## Brpf1 Peregrin in Mus musculus

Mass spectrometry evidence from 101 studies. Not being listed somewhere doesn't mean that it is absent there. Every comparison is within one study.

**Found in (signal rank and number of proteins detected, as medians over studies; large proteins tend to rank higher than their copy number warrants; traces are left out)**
- pluripotent stem cells [no. 2800 of 7000 (1 study)]
- bone marrow inflammatory monocytes [no. 2800 of 6700 (1 study)]
- kidney [no. 3300 of 9200 (2 studies, 990 to 5600)]
- CD4+ T cells [no. 3000 of 7200 (4 studies, 2400 to 5300)]
- glomerulus [no. 2200 of 4000 (1 study)]
- induced regulatory T cells [no. 2200 of 3800 (1 study)]
- Neuro-2a cells [no. 3100 of 7200 (2 studies, 3000 to 3200)]
- lymph node T cells [no. 3200 of 7000 (1 study)]
- cortical GFP-negative cells [no. 2600 of 4700 (1 study)]
- bone marrow-derived macrophages [no. 3200 of 6500 (3 studies, 1400 to 4200)]
- J774A.1 cells [no. 3000 of 5900 (1 study)]
- adipose tissue [no. 3200 of 6500 (1 study)]
- naive CD8+ T cells [no. 2600 of 4300 (1 study)]
- microglia [no. 3400 of 7200 (2 studies, 3200 to 3700)]
- spleen B cells [no. 3200 of 5900 (2 studies, 3000 to 3300)]
- fibroblasts [no. 3700 of 7900 (1 study)]
- B cells [no. 3400 of 6800 (2 studies, 2800 to 4100)]
- embryonic stem cells [no. 3500 of 6800 (9 studies, middle half 2800 to 4300)]
- E0771 cells [no. 3300 of 6000 (1 study)]
- CD8+ T cells [no. 3500 of 6800 (6 studies, 2700 to 4500)]
- liver [no. 3800 of 7800 (2 studies, 1400 to 6100)]
- spinal cord macrophages [no. 3900 of 8400 (1 study)]
- hepatoma cells [no. 4100 of 8600 (1 study)]
- forebrain [no. 3800 of 7600 (1 study)]
- immortalized bone marrow-derived macrophages [no. 3300 of 5700 (2 studies, 2400 to 4300)]
- T cells [no. 3500 of 6100 (3 studies, 2200 to 4100)]
- NIH-3T3 cells [no. 3600 of 6200 (2 studies, 3400 to 3700)]
- Th17 cells [no. 3500 of 6000 (1 study)]
- Th2 cells [no. 3800 of 7200 (2 studies)]
- activated B cells [no. 4000 of 7800 (2 studies, 3800 to 4200)]
- ML-1 cells [no. 3800 of 7000 (1 study)]
- embryonic fibroblasts [no. 4000 of 7700 (3 studies, 1900 to 4200)]
- spermatogonia [no. 3600 of 5900 (2 studies, 2500 to 4600)]
- MH22a cells [no. 4000 of 6300 (1 study)]
- colon epithelium (Mus musculus with Citrobacter rodentium) [no. 4000 of 6300 (1 study)]
- colon epithelial cells [no. 4300 of 7300 (2 studies)]
- brain [no. 4600 of 8100 (4 studies, 4500 to 5800)]
- hematopoietic progenitor cells [no. 4200 of 6600 (1 study)]
- cortical neurons [no. 4700 of 8600 (1 study)]
- MIN6 cells [no. 4700 of 8300 (1 study)]
- spermatocytes [no. 4300 of 7000 (1 study)]
- thymus [no. 4600 of 7900 (2 studies, 4500 to 4800)]
- retina [no. 4000 of 5800 (3 studies, 3100 to 5000)]
- brain endothelial cells [no. 4600 of 7200 (1 study)]
- MutuDC cells [no. 4300 of 6400 (1 study)]
- posterior presomitic mesoderm [no. 4700 of 7400 (1 study)]
- IMG microglial cells [no. 4700 of 7300 (1 study)]
- somites [no. 4800 of 7500 (1 study)]
- anterior presomitic mesoderm [no. 4900 of 7500 (1 study)]
- blood progenitor cells [no. 5100 of 8300 (1 study)]
- ovary [no. 5100 of 7900 (1 study)]
- B16-F10 cells [no. 5000 of 7400 (1 study)]
- kidney glomerulus [no. 5600 of 8800 (1 study)]
- testis [no. 5600 of 8600 (1 study)]
- glomeruli [no. 6100 of 9700 (1 study)]
- thalamus [no. 5800 of 8800 (1 study)]
- lung [no. 6100 of 9700 (1 study)]
- colon [no. 6100 of 8800 (1 study)]

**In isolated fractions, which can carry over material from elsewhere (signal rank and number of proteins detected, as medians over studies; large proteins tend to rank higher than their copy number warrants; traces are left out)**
- heart, membranes [no. 300 of 2700 (1 study)]
- pluripotent stem cells, chromatin [no. 710 of 5600 (1 study)]
- forebrain excitatory neurons, nucleus [no. 620 of 2100 (1 study)]
- embryonic stem cells, chromatin [no. 1100 of 4200 (3 studies, 800 to 1600)]

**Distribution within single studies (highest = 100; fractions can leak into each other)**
- microglia 100, cultured microglia 11, BV-2 cells 6
- fractions of neural stem cells: nucleus 100, whole 30, cytosol 11

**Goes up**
- cycloheximide (9 h) vs untreated (9 h) — cultured early preimplantation embryos of mice — 9-fold (n=2)
- MG132 (9 h) vs untreated (9 h) — cultured early preimplantation embryos of mice — 6.9-fold (n=2)
- 2iL to serum/LIF for 1 day vs 2iL — mouse E14Tg2a embryonic stem cells — 1.6-fold (n=3)

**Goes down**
- anti-CD40 + IL-4 (40 h) vs naive — B cells purified from lymph nodes of adult C57BL/6 mice — 1.6-fold (n=3)
- anti-IgM (40 h) vs naive — B cells purified from lymph nodes of adult C57BL/6 mice — 1.9-fold (n=3)
- anti-IgM + anti-CD40 (40 h) vs naive — B cells purified from lymph nodes of adult C57BL/6 mice — 2.5-fold (n=3)
- anti-IgM + anti-CD40 + IL-4 (40 h) vs naive — B cells purified from lymph nodes of adult C57BL/6 mice — 2.1-fold (n=3)
- anti-IgM + IL-4 (40 h) vs naive — B cells purified from lymph nodes of adult C57BL/6 mice — 2.1-fold (n=3)
- CD3/CD28 stimulation for 48 h vs not stimulated, Foxk1 knockout — CD8+ T cells from wild-type mice — 1.5-fold (n=4)
- IL-4 vs untreated — cultured primary mouse mast cells — 1.5-fold (n=4)
- IgE and IL-4 vs untreated — cultured primary mouse mast cells — 2.6-fold (n=4)
- IL-4 and IL-33 vs untreated — cultured primary mouse mast cells — 2.4-fold (n=4)
- IgE, IL-4 and IL-33 vs untreated — cultured primary mouse mast cells — 3.1-fold (n=4)
- Pkp2 conditional knockout vs control — right ventricle of mice — 1.5-fold (n=5)

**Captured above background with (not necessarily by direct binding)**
- flow-sorted mitotic chromosomes vs mitotic lysate pellet — mitotic lysate pellet of metaphase-arrested mouse E14Tg2a embryonic stem cells — 7.4-fold (n=3)
- TET1 pull-down from wild-type cells vs Tet1 knockout cells — anti-TET1 ChIP-MS pull-downs from mouse embryonic stem cells grown in serum plus LIF — quantified only in wild type (n=3)

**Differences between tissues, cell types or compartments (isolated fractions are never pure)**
- GFP-positive interneurons vs GFP-negative cells, both sham — Mus musculus — 4.9-fold higher (n=6)
- nucleus vs whole cell input — mouse neural stem cells — 3.3-fold higher (n=4)
- nucleus vs cytosol — mouse neural stem cells — 9-fold higher (n=4)

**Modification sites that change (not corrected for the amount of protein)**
- S459 and/or S461 phosphorylation (B2RRD7): chronic insulin vs untreated, both insulin-stimulated — mouse 3T3-L1 adipocytes differentiated in culture — 1.6-fold lower (n=4)
- S75 phosphorylation (B2RRD7): JAK2 V617F vs wild-type JAK2, both untreated — mouse Ba/F3 pro-B cells expressing JAK2 — 2.4-fold lower (n=4)
- S858 phosphorylation (B2RRD7): 450 mOsm/l medium vs 350 mOsm/l control, both at 37 °C — quiescent primary lung fibroblasts from mice, grown to confluence in culture — 1.3-fold higher (n=2)
- T888 and/or S889 phosphorylation (B2RRD7): norepinephrine (30 min) vs untreated — isolated pancreatic islets of mice — 1.7-fold lower (n=3)